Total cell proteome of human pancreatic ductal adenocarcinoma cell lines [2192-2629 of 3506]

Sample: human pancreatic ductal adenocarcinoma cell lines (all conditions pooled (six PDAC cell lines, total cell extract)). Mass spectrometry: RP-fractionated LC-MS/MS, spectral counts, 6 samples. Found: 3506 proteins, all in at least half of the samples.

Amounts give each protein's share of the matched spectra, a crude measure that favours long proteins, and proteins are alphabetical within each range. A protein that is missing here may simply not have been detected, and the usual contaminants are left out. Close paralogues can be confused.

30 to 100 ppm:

| gene | protein id | protein name |
| --- | --- | --- |
| ABCD3 | P28288 | ATP-binding cassette sub-family D member 3 |
| ACBD7 | Q8N6N7 | Acyl-CoA-binding domain-containing protein 7 |
| ACTR1B | P42025 | Beta-centractin |
| ACYP2 | P14621 | Acylphosphatase-2 |
| ADD3 | Q9UEY8 | Gamma-adducin |
| AFF4 | Q9UHB7 | AF4/FMR2 family member 4 |
| APOO | Q9BUR5 | MICOS complex subunit MIC26 |
| ARSA | P15289 | Arylsulfatase A |
| ASDURF | L0R819 | ASNSD1 upstream open reading frame protein |
| ATF2 | P15336 | Cyclic AMP-dependent transcription factor ATF-2 |
| ATL2 | Q8NHH9 | Atlastin-2 |
| ATP13A1 | Q9HD20 | Endoplasmic reticulum transmembrane helix translocase |
| ATP5MJ | P56378 | ATP synthase F(0) complex subunit j, mitochondrial |
| ATP5MK | Q96IX5 | ATP synthase F(0) complex subunit k, mitochondrial |
| BABAM1 | Q9NWV8 | BRISC and BRCA1-A complex member 1 |
| BAD | Q92934 | Bcl2-associated agonist of cell death |
| BICDL2 | A1A5D9 | BICD family-like cargo adapter 2 |
| BLOC1S2 | Q6QNY1 | Biogenesis of lysosome-related organelles complex 1 subunit 2 |
| BLOC1S5 | Q8TDH9 | Biogenesis of lysosome-related organelles complex 1 subunit 5 |
| BORCS6 | Q96GS4 | BLOC-1-related complex subunit 6 |
| C17orf75 | Q9HAS0 | Protein Njmu-R1 |
| CAMSAP2 | Q08AD1 | Calmodulin-regulated spectrin-associated protein 2 |
| CASK | O14936 | Peripheral plasma membrane protein CASK |
| CASP3 | P42574 | Caspase-3 |
| CBL | P22681 | E3 ubiquitin-protein ligase CBL |
| CC2D1A | Q6P1N0 | Coiled-coil and C2 domain-containing protein 1A |
| CCDC186 | Q7Z3E2 | Coiled-coil domain-containing protein 186 |
| CCDC43 | Q96MW1 | Coiled-coil domain-containing protein 43 |
| CCDC86 | Q9H6F5 | Coiled-coil domain-containing protein 86 |
| CCDC9B | Q6ZUT6 | Coiled-coil domain-containing protein 9B |
| CCN1 | O00622 | CCN family member 1 |
| CCS | O14618 | Copper chaperone for superoxide dismutase |
| CD99 | P14209 | CD99 antigen |
| CDC42EP4 | Q9H3Q1 | Cdc42 effector protein 4 |
| CDK7 | P50613 | Cyclin-dependent kinase 7 |
| CHD4 | Q14839 | Chromodomain-helicase-DNA-binding protein 4 |
| CIB1 | Q99828 | Calcium and integrin-binding protein 1 |
| CLDN3 | O15551 | Claudin-3 |
| CLIC3 | O95833 | Chloride intracellular channel protein 3 |
| CMC1 | Q7Z7K0 | COX assembly mitochondrial protein homolog |
| CNOT9 | Q92600 | CCR4-NOT transcription complex subunit 9 |
| COA6 | Q5JTJ3 | Cytochrome c oxidase assembly factor 6 homolog |
| COL7A1 | Q02388 | Collagen alpha-1(VII) chain |
| COMMD5 | Q9GZQ3 | COMM domain-containing protein 5 |
| COPRS | Q9NQ92 | Coordinator of PRMT5 and differentiation stimulator |
| COPS2 | P61201 | COP9 signalosome complex subunit 2 |
| COPS7A | Q9UBW8 | COP9 signalosome complex subunit 7a |
| COPS8 | Q99627 | COP9 signalosome complex subunit 8 |
| COX17 | Q14061 | Cytochrome c oxidase copper chaperone |
| COX6C | P09669 | Cytochrome c oxidase subunit 6C |
| CPSF7 | Q8N684 | Cleavage and polyadenylation specificity factor subunit 7 |
| CRELD1 | Q96HD1 | Protein disulfide isomerase CRELD1 |
| CRTC2 | Q53ET0 | CREB-regulated transcription coactivator 2 |
| CSF1 | P09603 | Macrophage colony-stimulating factor 1 |
| CSNK1A1 | P48729 | Casein kinase I isoform alpha |
| CTBP2 | P56545 | C-terminal-binding protein 2 |
| CTNNBIP1 | Q9NSA3 | Beta-catenin-interacting protein 1 |
| CTTNBP2NL | Q9P2B4 | CTTNBP2 N-terminal-like protein |
| CUL3 | Q13618 | Cullin-3 |
| CXCL5 | P42830 | C-X-C motif chemokine 5 |
| CYBA | P13498 | Cytochrome b-245 light chain |
| CYFIP1 | Q7L576 | Cytoplasmic FMR1-interacting protein 1 |
| DCTN3 | O75935 | Dynactin subunit 3 |
| DDX21 | Q9NR30 | Nucleolar RNA helicase 2 |
| DEGS1 | O15121 | Sphingolipid delta(4)-desaturase DES1 |
| DIP2B | Q9P265 | Disco-interacting protein 2 homolog B |
| DKC1 | O60832 | H/ACA ribonucleoprotein complex subunit DKC1 |
| DNAJC17 | Q9NVM6 | DnaJ homolog subfamily C member 17 |
| DPF2 | Q92785 | Zinc finger protein ubi-d4 |
| DUSP3 | P51452 | Dual specificity protein phosphatase 3 |
| DYNLT3 | P51808 | Dynein light chain Tctex-type 3 |
| EDF1 | O60869 | Endothelial differentiation-related factor 1 |
| EHBP1 | Q8NDI1 | EH domain-binding protein 1 |
| EIF1AD | Q8N9N8 | Probable RNA-binding protein EIF1AD |
| EIF2B2 | P49770 | Translation initiation factor eIF2B subunit beta |
| EIF4EBP2 | Q13542 | Eukaryotic translation initiation factor 4E-binding protein 2 |
| ELF1 | P32519 | ETS-related transcription factor Elf-1 |
| EMC4 | Q5J8M3 | ER membrane protein complex subunit 4 |
| EPN2 | O95208 | Epsin-2 |
| ERVK3-1 | A0A0U1RQL9 | Isoform of A0A0U1RQV1, Protein ERVK3-1 |
| ETNK1 | Q9HBU6 | Ethanolamine kinase 1 |
| EXOSC1 | Q9Y3B2 | Exosome complex component CSL4 |
| FAF1 | Q9UNN5 | FAS-associated factor 1 |
| FAM118B | Q9BPY3 | Protein FAM118B |
| FBLIM1 | Q8WUP2 | Filamin-binding LIM protein 1 |
| FHL1 | Q13642 | Four and a half LIM domains protein 1 |
| FSTL1 | Q12841 | Follistatin-related protein 1 |
| GALNT7 | Q86SF2 | N-acetylgalactosaminyltransferase 7 |
| GAMT | Q14353 | Guanidinoacetate N-methyltransferase |
| GHDC | Q8N2G8 | GH3 domain-containing protein |
| GIGYF2 | Q6Y7W6 | GRB10-interacting GYF protein 2 |
| GLUL | P15104 | Glutamine synthetase |
| GNA11 | P29992 | Guanine nucleotide-binding protein subunit alpha-11 |
| GNAI3 | P08754 | Guanine nucleotide-binding protein G(i) subunit alpha-3 |
| GNPAT | O15228 | Dihydroxyacetone phosphate acyltransferase |
| GOLGA2 | Q08379 | Golgin subfamily A member 2 |
| GOLM1 | Q8NBJ4 | Golgi membrane protein 1 |
| GPS1 | Q13098 | COP9 signalosome complex subunit 1 |
| GTF2E2 | P29084 | Transcription initiation factor IIE subunit beta |
| GUSB | P08236 | Beta-glucuronidase |
| HARS2 | P49590 | Histidine--tRNA ligase, mitochondrial |
| HDAC2 | Q92769 | Histone deacetylase 2 |
| HDHD3 | Q9BSH5 | Haloacid dehalogenase-like hydrolase domain-containing protein 3 |
| HIRIP3 | Q9BW71 | HIRA-interacting protein 3 |
| HMCES | Q96FZ2 | Abasic site processing protein HMCES |
| HOOK1 | Q9UJC3 | Protein Hook homolog 1 |
| HSPA4L | O95757 | Heat shock 70 kDa protein 4L |
| IGF2BP1 | Q9NZI8 | Insulin-like growth factor 2 mRNA-binding protein 1 |
| IMMT | Q16891 | MICOS complex subunit MIC60 |
| ITPK1 | Q13572 | Inositol-tetrakisphosphate 1-kinase |
| IVD | P26440 | Isovaleryl-CoA dehydrogenase, mitochondrial |
| JUNB | P17275 | Transcription factor JunB |
| KLC4 | Q9NSK0 | Kinesin light chain 4 |
| KLF5 | Q13887 | Krueppel-like factor 5 |
| KYAT3 | Q6YP21 | Kynurenine--oxoglutarate transaminase 3 |
| LAMTOR1 | Q6IAA8 | Ragulator complex protein LAMTOR1 |
| LEMD2 | Q8NC56 | LEM domain-containing protein 2 |
| LMAN2L | Q9H0V9 | VIP36-like protein |
| LMF2 | Q9BU23 | Lipase maturation factor 2 |
| LNPK | Q9C0E8 | Endoplasmic reticulum junction formation protein lunapark |
| LRRC20 | Q8TCA0 | Leucine-rich repeat-containing protein 20 |
| LRRC40 | Q9H9A6 | Leucine-rich repeat-containing protein 40 |
| LUZP1 | Q86V48 | Leucine zipper protein 1 |
| LYRM4 | Q9HD34 | LYR motif-containing protein 4 |
| MAGED2 | Q9UNF1 | Melanoma-associated antigen D2 |
| MAN1B1 | Q9UKM7 | Endoplasmic reticulum mannosyl-oligosaccharide 1,2-alpha-mannosidase |
| MAP1S | Q66K74 | Microtubule-associated protein 1S |
| MAP2 | P11137 | Microtubule-associated protein 2 |
| MAP2K2 | P36507 | Dual specificity mitogen-activated protein kinase kinase 2 |
| MBP | P02686 | Myelin basic protein |
| MCRIP1 | C9JLW8 | Mapk-regulated corepressor-interacting protein 1 |
| MCU | Q8NE86 | Calcium uniporter protein, mitochondrial |
| MEA1 | Q16626 | Male-enhanced antigen 1 |
| MEAK7 | Q6P9B6 | MTOR-associated protein MEAK7 |
| MEPCE | Q7L2J0 | 7SK snRNA methylphosphate capping enzyme |
| MICALL1 | Q8N3F8 | MICAL-like protein 1 |
| MIER1 | Q8N108 | Mesoderm induction early response protein 1 |
| MIS12 | Q9H081 | Protein MIS12 homolog |
| MMP14 | P50281 | Matrix metalloproteinase-14 |
| MORF4L1 | Q9UBU8 | Mortality factor 4-like protein 1 |
| MORF4L2 | Q15014 | Mortality factor 4-like protein 2 |
| MPHOSPH6 | Q99547 | M-phase phosphoprotein 6 |
| MRPL10 | Q7Z7H8 | Large ribosomal subunit protein uL10m |
| MRPL17 | Q9NRX2 | Large ribosomal subunit protein bL17m |
| MRPL55 | Q7Z7F7 | Large ribosomal subunit protein mL55 |
| MRPS11 | P82912 | Small ribosomal subunit protein uS11m |
| MRRF | Q96E11 | Ribosome-recycling factor, mitochondrial |
| MTCH1 | Q9NZJ7 | Mitochondrial carrier homolog 1 |
| MTMR2 | Q13614 | Phosphatidylinositol-3,5-bisphosphate 3-phosphatase MTMR2 |
| MUC4 | Q99102 | Mucin-4 |
| MVB12A | Q96EY5 | Multivesicular body subunit 12A |
| MVK | Q03426 | Mevalonate kinase |
| NARS2 | Q96I59 | Asparaginyl-tRNA synthetase |
| NAT10 | Q9H0A0 | RNA cytidine acetyltransferase |
| NCOR1 | O75376 | Nuclear receptor corepressor 1 |
| NDUFB4 | O95168 | NADH dehydrogenase [ubiquinone] 1 beta subcomplex subunit 4 |
| NDUFS4 | O43181 | NADH dehydrogenase [ubiquinone] iron-sulfur protein 4, mitochondrial |
| NFKB1 | P19838 | Nuclear factor NF-kappa-B p105 subunit |
| NFU1 | Q9UMS0 | NFU1 iron-sulfur cluster scaffold homolog, mitochondrial |
| NHLRC2 | Q8NBF2 | NHL repeat-containing protein 2 |
| NLN | Q9BYT8 | Neurolysin, mitochondrial |
| NOP2 | P46087 | 28S rRNA (cytosine(4447)-C(5))-methyltransferase |
| NOP56 | O00567 | Nucleolar protein 56 |
| NOP9 | Q86U38 | Nucleolar protein 9 |
| NTMT1 | Q9BV86 | N-terminal Xaa-Pro-Lys N-methyltransferase 1 |
| NUBP2 | Q9Y5Y2 | Cytosolic Fe-S cluster assembly factor NUBP2 |
| NUCKS1 | Q9H1E3 | Nuclear ubiquitous casein and cyclin-dependent kinase substrate 1 |
| NUP58 | Q9BVL2 | Nucleoporin p58/p45 |
| NUP93 | Q8N1F7 | Nuclear pore complex protein Nup93 |
| OAS3 | Q9Y6K5 | 2'-5'-oligoadenylate synthase 3 |
| OGT | O15294 | UDP-N-acetylglucosamine--peptide N-acetylglucosaminyltransferase 110 kDa subunit |
| OTUD6B | Q8N6M0 | Deubiquitinase OTUD6B |
| OXSR1 | O95747 | Serine/threonine-protein kinase OSR1 |
| PABIR2 | Q7Z309 | PABIR family member 2 |
| PAK1 | Q13153 | Serine/threonine-protein kinase PAK 1 |
| PCYT2 | Q99447 | Ethanolamine-phosphate cytidylyltransferase |
| PDCD2L | Q9BRP1 | Programmed cell death protein 2-like |
| PDLIM2 | Q96JY6 | PDZ and LIM domain protein 2 |
| PGM2L1 | Q6PCE3 | Glucose 1,6-bisphosphate synthase |
| PGM3 | O95394 | Phosphoacetylglucosamine mutase |
| PGP | A6NDG6 | Glycerol-3-phosphate phosphatase |
| PITPNA | Q00169 | Phosphatidylinositol transfer protein alpha isoform |
| PKP3 | Q9Y446 | Plakophilin-3 |
| PLAUR | Q03405 | Urokinase plasminogen activator surface receptor |
| PLD3 | Q8IV08 | 5'-3' exonuclease PLD3 |
| PLEKHA5 | Q9HAU0 | Pleckstrin homology domain-containing family A member 5 |
| PLEKHF2 | Q9H8W4 | Pleckstrin homology domain-containing family F member 2 |
| PLOD1 | Q02809 | Procollagen-lysine,2-oxoglutarate 5-dioxygenase 1 |
| PLRG1 | O43660 | Pleiotropic regulator 1 |
| PMPCB | O75439 | Mitochondrial-processing peptidase subunit beta |
| POFUT1 | Q9H488 | GDP-fucose protein O-fucosyltransferase 1 |
| POLR2I | P36954 | DNA-directed RNA polymerase II subunit RPB9 |
| PPCDC | Q96CD2 | Phosphopantothenoylcysteine decarboxylase |
| PPM1F | P49593 | Protein phosphatase 1F |
| PPP1R11 | O60927 | E3 ubiquitin-protein ligase PPP1R11 |
| PPP2R2A | P63151 | Serine/threonine-protein phosphatase 2A 55 kDa regulatory subunit B alpha isoform |
| PPP2R5C | Q13362 | Serine/threonine-protein phosphatase 2A 56 kDa regulatory subunit gamma isoform |
| PRKAB1 | Q9Y478 | 5'-AMP-activated protein kinase subunit beta-1 |
| PRSS3 | P35030 | Trypsin-3 |
| PSMD10 | O75832 | 26S proteasome non-ATPase regulatory subunit 10 |
| PSPH | P78330 | Phosphoserine phosphatase |
| PTBP3 | O95758 | Polypyrimidine tract-binding protein 3 |
| PTCD3 | Q96EY7 | Small ribosomal subunit protein mS39 |
| PTER | Q96BW5 | N-acetyltaurine hydrolase |
| PTGES | O14684 | Prostaglandin E synthase |
| PTGES2 | Q9H7Z7 | Prostaglandin E synthase 2 |
| PURA | Q00577 | Transcriptional activator protein Pur-alpha |
| PVR | P15151 | Poliovirus receptor |
| PXMP2 | Q9NR77 | Peroxisomal membrane protein 2 |
| QSOX2 | Q6ZRP7 | Sulfhydryl oxidase 2 |
| RAB35 | Q15286 | Ras-related protein Rab-35 |
| RABEP2 | Q9H5N1 | Rab GTPase-binding effector protein 2 |
| RABGGTB | P53611 | Geranylgeranyl transferase type-2 subunit beta |
| RBBP9 | O75884 | Serine hydrolase RBBP9 |
| RDH13 | Q8NBN7 | Retinol dehydrogenase 13 |
| RETREG3 | Q86VR2 | Reticulophagy regulator 3 |
| RETSAT | Q6NUM9 | All-trans-retinol 13,14-reductase |
| RFC2 | P35250 | Replication factor C subunit 2 |
| RFC4 | P35249 | Replication factor C subunit 4 |
| RNASEH2A | O75792 | Ribonuclease H2 subunit A |
| RNF181 | Q9P0P0 | E3 ubiquitin-protein ligase RNF181 |
| RNF214 | Q8ND24 | RING finger protein 214 |
| RPL19 | P84098 | Large ribosomal subunit protein eL19 |
| RPL22 | P35268 | Large ribosomal subunit protein eL22 |
| RPL26 | P61254 | Large ribosomal subunit protein uL24 |
| RPL27 | P61353 | Large ribosomal subunit protein eL27 |
| RPL28 | P46779 | Large ribosomal subunit protein eL28 |
| RPL31 | P62899 | Large ribosomal subunit protein eL31 |
| RPL7L1 | Q6DKI1 | Ribosomal protein uL30-like |
| RSF1 | Q96T23 | Remodeling and spacing factor 1 |
| RTF2 | Q9BY42 | Replication termination factor 2 |
| S100A2 | P29034 | Protein S100-A2 |
| SBDS | Q9Y3A5 | Ribosome maturation protein SBDS |
| SDCBP | O00560 | Syntenin-1 |
| SEC23IP | Q9Y6Y8 | SEC23-interacting protein |
| SEPTIN10 | Q9P0V9 | Septin-10 |
| SEPTIN6 | Q14141 | Septin-6 |
| SFT2D3 | Q587I9 | Vesicle transport protein SFT2C |
| SGPL1 | O95470 | Sphingosine-1-phosphate lyase 1 |
| SH3BGRL2 | Q9UJC5 | SH3 domain-binding glutamic acid-rich-like protein 2 |
| SHFL | Q9NUL5 | Shiftless antiviral inhibitor of ribosomal frameshifting protein |
| SLC16A3 | O15427 | Monocarboxylate transporter 4 |
| SLC44A1 | Q8WWI5 | Choline transporter-like protein 1 |
| SMC3 | Q9UQE7 | Structural maintenance of chromosomes protein 3 |
| SNF8 | Q96H20 | Vacuolar-sorting protein SNF8 |
| SNX15 | Q9NRS6 | Sorting nexin-15 |
| SNX5 | Q9Y5X3 | Sorting nexin-5 |
| SNX9 | Q9Y5X1 | Sorting nexin-9 |
| SPCS3 | P61009 | Signal peptidase complex subunit 3 |
| SRP68 | Q9UHB9 | Signal recognition particle subunit SRP68 |
| STING1 | Q86WV6 | Stimulator of interferon genes protein |
| STK3 | Q13188 | Serine/threonine-protein kinase 3 |
| STT3A | P46977 | Dolichyl-diphosphooligosaccharide--protein glycosyltransferase subunit STT3A |
| STX3 | Q13277 | Syntaxin-3 |
| STX6 | O43752 | Syntaxin-6 |
| SUGP1 | Q8IWZ8 | SURP and G-patch domain-containing protein 1 |
| SUN2 | Q9UH99 | SUN domain-containing protein 2 |
| SUPV3L1 | Q8IYB8 | ATP-dependent RNA helicase SUPV3L1, mitochondrial |
| SYNGR2 | O43760 | Synaptogyrin-2 |
| TAGLN | Q01995 | Transgelin |
| TANK | Q92844 | TRAF family member-associated NF-kappa-B activator |
| TAP2 | Q03519 | Antigen peptide transporter 2 |
| TBC1D10A | Q9BXI6 | TBC1 domain family member 10A |
| TBC1D15 | Q8TC07 | TBC1 domain family member 15 |
| TBC1D17 | Q9HA65 | TBC1 domain family member 17 |
| TBC1D2 | Q9BYX2 | TBC1 domain family member 2A |
| TBC1D24 | Q9ULP9 | TBC1 domain family member 24 |
| TBC1D2B | Q9UPU7 | TBC1 domain family member 2B |
| TBC1D4 | O60343 | TBC1 domain family member 4 |
| TBCC | Q15814 | Tubulin-specific chaperone C |
| TECR | Q9NZ01 | Very-long-chain enoyl-CoA reductase |
| TFPI | P10646 | Tissue factor pathway inhibitor |
| TGOLN2 | O43493 | Trans-Golgi network integral membrane protein 2 |
| THEM6 | Q8WUY1 | Protein THEM6 |
| TIA1 | P31483 | Cytotoxic granule associated RNA binding protein TIA1 |
| TMBIM1 | Q969X1 | Protein lifeguard 3 |
| TMED4 | Q7Z7H5 | Transmembrane emp24 domain-containing protein 4 |
| TMED7 | Q9Y3B3 | Transmembrane emp24 domain-containing protein 7 |
| TMEM165 | Q9HC07 | Putative divalent cation/proton antiporter TMEM165 |
| TMEM97 | Q5BJF2 | Sigma intracellular receptor 2 |
| TMT1B | Q6UX53 | Thiol S-methyltransferase TMT1B |
| TNPO3 | Q9Y5L0 | Transportin-3 |
| TNRC6B | Q9UPQ9 | Trinucleotide repeat-containing gene 6B protein |
| TPRKB | Q9Y3C4 | EKC/KEOPS complex subunit TPRKB |
| TPX2 | Q9ULW0 | Targeting protein for Xklp2 |
| TRMT6 | Q9UJA5 | tRNA (adenine(58)-N(1))-methyltransferase non-catalytic subunit TRM6 |
| TSPAN8 | P19075 | Tetraspanin-8 |
| TSR2 | Q969E8 | Pre-rRNA-processing protein TSR2 homolog |
| TSSC4 | Q9Y5U2 | U5 small nuclear ribonucleoprotein TSSC4 |
| TTC4 | O95801 | Tetratricopeptide repeat protein 4 |
| TTC9C | Q8N5M4 | Tetratricopeptide repeat protein 9C |
| UBE2C | O00762 | Ubiquitin-conjugating enzyme E2 C |
| UBR7 | Q8N806 | Putative E3 ubiquitin-protein ligase UBR7 |
| UBXN6 | Q9BZV1 | UBX domain-containing protein 6 |
| UBXN7 | O94888 | UBX domain-containing protein 7 |
| UGT1A10 | Q9HAW8 | UDP-glucuronosyltransferase 1A10 |
| USE1 | Q9NZ43 | Vesicle transport protein USE1 |
| VKORC1L1 | Q8N0U8 | Vitamin K epoxide reductase complex subunit 1-like protein 1 |
| VMP1 | Q96GC9 | Vacuole membrane protein 1 |
| VPS25 | Q9BRG1 | Vacuolar protein-sorting-associated protein 25 |
| VWA1 | Q6PCB0 | von Willebrand factor A domain-containing protein 1 |
| XPO5 | Q9HAV4 | Exportin-5 |
| YJU2 | Q9BW85 | Splicing factor YJU2 |
| ZC3H11A | O75152 | Zinc finger CCCH domain-containing protein 11A |
| ZMAT2 | Q96NC0 | Zinc finger matrin-type protein 2 |
| ZNF428 | Q96B54 | Zinc finger protein 428 |

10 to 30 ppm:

| gene | accession | protein name |
| --- | --- | --- |
| AATF | Q9NY61 | Protein AATF |
| AGA | P20933 | N(4)-(beta-N-acetylglucosaminyl)-L-asparaginase |
| AKAP1 | Q92667 | A-kinase anchor protein 1, mitochondrial |
| AMPD2 | Q01433 | AMP deaminase 2 |
| ANKRD17 | O75179 | Ankyrin repeat domain-containing protein 17 |
| ARHGAP29 | Q52LW3 | Rho GTPase-activating protein 29 |
| ARHGEF16 | Q5VV41 | Rho guanine nucleotide exchange factor 16 |
| ASNS | P08243 | Asparagine synthetase [glutamine-hydrolyzing] |
| BCAS2 | O75934 | Pre-mRNA-splicing factor SPF27 |
| BOD1L1 | Q8NFC6 | Biorientation of chromosomes in cell division protein 1-like 1 |
| BOLA1 | Q9Y3E2 | BolA-like protein 1 |
| BYSL | Q13895 | Bystin |
| C8orf33 | Q9H7E9 | UPF0488 protein C8orf33 |
| CAB39L | Q9H9S4 | Calcium-binding protein 39-like |
| CCDC25 | Q86WR0 | Coiled-coil domain-containing protein 25 |
| CDC42EP1 | Q00587 | Cdc42 effector protein 1 |
| CDKN2AIP | Q9NXV6 | CDKN2A-interacting protein |
| CFAP36 | Q96G28 | Cilia- and flagella-associated protein 36 |
| COMMD4 | Q9H0A8 | COMM domain-containing protein 4 |
| CREG1 | O75629 | Protein CREG1 |
| CSTF2T | Q9H0L4 | Cleavage stimulation factor subunit 2 tau variant |
| DNAJB4 | Q9UDY4 | DnaJ homolog subfamily B member 4 |
| DTX3L | Q8TDB6 | E3 ubiquitin-protein ligase DTX3L |
| ECI2 | O75521 | Enoyl-CoA delta isomerase 2 |
| EFEMP1 | Q12805 | EGF-containing fibulin-like extracellular matrix protein 1 |
| EFNB2 | P52799 | Ephrin-B2 |
| EIF4E2 | O60573 | Eukaryotic translation initiation factor 4E type 2 |
| EIF5A2 | Q9GZV4 | Eukaryotic translation initiation factor 5A-2 |
| ELOA | Q14241 | Elongin-A |
| ERLEC1 | Q96DZ1 | Endoplasmic reticulum lectin 1 |
| ERMP1 | Q7Z2K6 | Endoplasmic reticulum metallopeptidase 1 |
| FOXK2 | Q01167 | Forkhead box protein K2 |
| GATAD2B | Q8WXI9 | Transcriptional repressor p66-beta |
| GCHFR | P30047 | GTP cyclohydrolase 1 feedback regulatory protein |
| GFM1 | Q96RP9 | Elongation factor G, mitochondrial |
| GNAI2 | P04899 | Guanine nucleotide-binding protein G(i) subunit alpha-2 |
| GOLIM4 | O00461 | Golgi integral membrane protein 4 |
| GPRC5C | Q9NQ84 | G-protein coupled receptor family C group 5 member C |
| GSTZ1 | O43708 | Maleylacetoacetate isomerase |
| HCCS | P53701 | Holocytochrome c-type synthase |
| HIF1AN | Q9NWT6 | Hypoxia-inducible factor 1-alpha inhibitor |
| HSPA14 | Q0VDF9 | Heat shock 70 kDa protein 14 |
| HTRA2 | O43464 | Serine protease HTRA2, mitochondrial |
| IGFBP7 | Q16270 | Insulin-like growth factor-binding protein 7 |
| KIAA2013 | Q8IYS2 | Uncharacterized protein KIAA2013 |
| LANCL2 | Q9NS86 | LanC-like protein 2 |
| MACROD1 | Q9BQ69 | ADP-ribose glycohydrolase MACROD1 |
| MAP1B | P46821 | Microtubule-associated protein 1B |
| MAX | P61244 | Protein max |
| MCAT | Q8IVS2 | Malonyl-CoA-acyl carrier protein transacylase, mitochondrial |
| MCRIP2 | Q9BUT9 | MAPK regulated corepressor interacting protein 2 |
| MLX | Q9UH92 | Max-like protein X |
| MRPL11 | Q9Y3B7 | Large ribosomal subunit protein uL11m |
| MRPL20 | Q9BYC9 | Large ribosomal subunit protein bL20m |
| MRPL23 | Q16540 | Large ribosomal subunit protein uL23m |
| MRPL32 | Q9BYC8 | Large ribosomal subunit protein bL32m |
| MRPL43 | Q8N983 | Large ribosomal subunit protein mL43 |
| MRPS30 | Q9NP92 | Large ribosomal subunit protein mL65 |
| MRPS33 | Q9Y291 | Small ribosomal subunit protein mS33 |
| MRPS5 | P82675 | Small ribosomal subunit protein uS5m |
| MSH6 | P52701 | DNA mismatch repair protein Msh6 |
| MT-ND4 | P03905 | NADH-ubiquinone oxidoreductase chain 4 |
| MTREX | P42285 | Exosome RNA helicase MTR4 |
| MYBBP1A | Q9BQG0 | Myb-binding protein 1A |
| NAE1 | Q13564 | NEDD8-activating enzyme E1 regulatory subunit |
| NCBP3 | Q53F19 | Nuclear cap-binding protein subunit 3 |
| NDUFB11 | Q9NX14 | NADH dehydrogenase [ubiquinone] 1 beta subcomplex subunit 11, mitochondrial |
| NDUFS8 | O00217 | NADH dehydrogenase [ubiquinone] iron-sulfur protein 8, mitochondrial |
| NECAP2 | Q9NVZ3 | Adaptin ear-binding coat-associated protein 2 |
| NECTIN2 | Q92692 | Nectin-2 |
| NNT | Q13423 | NAD(P) transhydrogenase, mitochondrial |
| NUDT15 | Q9NV35 | Nucleotide triphosphate diphosphatase NUDT15 |
| NUP155 | O75694 | Nuclear pore complex protein Nup155 |
| PAK3 | O75914 | Serine/threonine-protein kinase PAK 3 |
| PAPOLA | P51003 | Poly(A) polymerase alpha |
| PARD6B | Q9BYG5 | Partitioning defective 6 homolog beta |
| PARP4 | Q9UKK3 | Protein mono-ADP-ribosyltransferase PARP4 |
| PDP1 | Q9P0J1 | [Pyruvate dehydrogenase [acetyl-transferring]]-phosphatase 1, mitochondrial |
| PES1 | O00541 | Pescadillo homolog |
| PFKFB2 | O60825 | 6-phosphofructo-2-kinase/fructose-2,6-bisphosphatase 2 |
| PHLDA1 | Q8WV24 | Pleckstrin homology-like domain family A member 1 |
| PIP4P1 | Q86T03 | Type 1 phosphatidylinositol 4,5-bisphosphate 4-phosphatase |
| PNKP | Q96T60 | Bifunctional polynucleotide phosphatase/kinase |
| PPP1R10 | Q96QC0 | Serine/threonine-protein phosphatase 1 regulatory subunit 10 |
| PPP3R1 | P63098 | Calcineurin subunit B type 1 |
| PRKAA1 | Q13131 | 5'-AMP-activated protein kinase catalytic subunit alpha-1 |
| PRXL2A | Q9BRX8 | Peroxiredoxin-like 2A |
| PSEN1 | P49768 | Presenilin-1 |
| PSME3IP1 | Q9GZU8 | PSME3-interacting protein |
| RAD50 | Q92878 | DNA repair protein RAD50 |
| RBBP6 | Q7Z6E9 | E3 ubiquitin-protein ligase RBBP6 |
| RBKS | Q9H477 | Ribokinase |
| RBM34 | P42696 | RNA-binding protein 34 |
| RELA | Q04206 | Transcription factor p65 |
| RIGI | O95786 | Antiviral innate immune response receptor RIG-I |
| RING1 | Q06587 | E3 ubiquitin-protein ligase RING1 |
| RPL34 | P49207 | Large ribosomal subunit protein eL34 |
| RRAS | P10301 | Ras-related protein R-Ras |
| SCPEP1 | Q9HB40 | Retinoid-inducible serine carboxypeptidase |
| SHROOM2 | Q13796 | Protein Shroom2 |
| SIRT2 | Q8IXJ6 | NAD-dependent protein deacetylase sirtuin-2 |
| SLC30A1 | Q9Y6M5 | Proton-coupled zinc antiporter SLC30A1 |
| SLC33A1 | O00400 | Acetyl-coenzyme A transporter 1 |
| SLC39A10 | Q9ULF5 | Zinc transporter ZIP10 |
| SLC7A6OS | Q96CW6 | Probable RNA polymerase II nuclear localization protein SLC7A6OS |
| SPCS1 | Q9Y6A9 | Signal peptidase complex subunit 1 |
| SPTLC1 | O15269 | Serine palmitoyltransferase 1 |
| SPTLC2 | O15270 | Serine palmitoyltransferase 2 |
| STAG2 | Q8N3U4 | Cohesin subunit SA-2 |
| STAT2 | P52630 | Signal transducer and activator of transcription 2 |
| STIM1 | Q13586 | Stromal interaction molecule 1 |
| THOC6 | Q86W42 | THO complex subunit 6 |
| TIGAR | Q9NQ88 | Fructose-2,6-bisphosphatase TIGAR |
| TK1 | P04183 | Thymidine kinase, cytosolic |
| TMEM70 | Q9BUB7 | Transmembrane protein 70, mitochondrial |
| TMUB1 | Q9BVT8 | Transmembrane and ubiquitin-like domain-containing protein 1 |
| TMX2 | Q9Y320 | Thioredoxin-related transmembrane protein 2 |
| TPD52L1 | Q16890 | Tumor protein D53 |
| TRIAP1 | O43715 | TP53-regulated inhibitor of apoptosis 1 |
| TRIP6 | Q15654 | Thyroid receptor-interacting protein 6 |
| TTC38 | Q5R3I4 | Tetratricopeptide repeat protein 38 |
| TTYH3 | Q9C0H2 | Protein tweety homolog 3 |
| TYSND1 | Q2T9J0 | Peroxisomal leader peptide-processing protease |
| UBE2A | P49459 | Ubiquitin-conjugating enzyme E2 A |
| UBE2D3 | P61077 | Ubiquitin-conjugating enzyme E2 D3 |
| UBR4 | Q5T4S7 | E3 ubiquitin-protein ligase UBR4 |
| UNC93B1 | Q9H1C4 | Protein unc-93 homolog B1 |
| VGLL4 | Q14135 | Transcription cofactor vestigial-like protein 4 |
| WAPL | Q7Z5K2 | Wings apart-like protein homolog |
| WBP2 | Q969T9 | WW domain-binding protein 2 |
| WDR33 | Q9C0J8 | pre-mRNA 3' end processing protein WDR33 |
| ZC3HAV1L | Q96H79 | Zinc finger CCCH-type antiviral protein 1-like |